Canis lupus MAT2B Methionine adenosyltransferase 2 subunit beta

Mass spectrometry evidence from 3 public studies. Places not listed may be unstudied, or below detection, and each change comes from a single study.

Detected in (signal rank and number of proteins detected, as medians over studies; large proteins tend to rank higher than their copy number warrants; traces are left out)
  mammary tumor	#620 of 2000 (1 study)
  endothelial colony-forming cells	#2000 of 7200 (1 study)

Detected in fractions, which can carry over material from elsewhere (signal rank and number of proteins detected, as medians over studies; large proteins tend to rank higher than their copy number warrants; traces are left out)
  distal colon, mucus	#900 of 3600 (1 study)
  proximal colon, mucus	#860 of 3200 (1 study)